== DIR14 Dirigent protein 14, Arabidopsis thaliana [Q9T019] ==

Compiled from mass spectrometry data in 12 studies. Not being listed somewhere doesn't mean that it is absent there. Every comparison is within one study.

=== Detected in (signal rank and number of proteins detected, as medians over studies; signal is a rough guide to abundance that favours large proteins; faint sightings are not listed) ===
  root  #1300 of 6600 (5 studies, 960 to 2900)
  seedling  #3600 of 6200 (4 studies, 3200 to 3800)

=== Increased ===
  G. diazotrophicus PAL5 volatiles (21 days) vs no volatiles [roots of Arabidopsis thaliana seedlings]: 2.6× (n=3)
  nitrogen starvation vs control with nitrogen [Arabidopsis thaliana Col-0 plants]: 1.7× (n=4)
  nitrogen starvation vs control with nitrogen, in atg7 knockout [Arabidopsis thaliana plants]: 2.2× (n=4)

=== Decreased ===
  cold acclimation vs non-acclimated [apoplastic cell wall-associated proteins extracted with CaCl2 from rosettes of Arabidopsis thaliana accession Col-0]: 2.3× (n=4)
  carbon starvation vs control with carbon [Arabidopsis thaliana Col-0 plants]: 2× (n=4)
  carbon starvation vs control with carbon, in atg5 knockout [Arabidopsis thaliana plants]: 54× (n=4)
  nitrogen starvation vs control with nitrogen, in atg5 knockout [Arabidopsis thaliana plants]: 8× (n=4)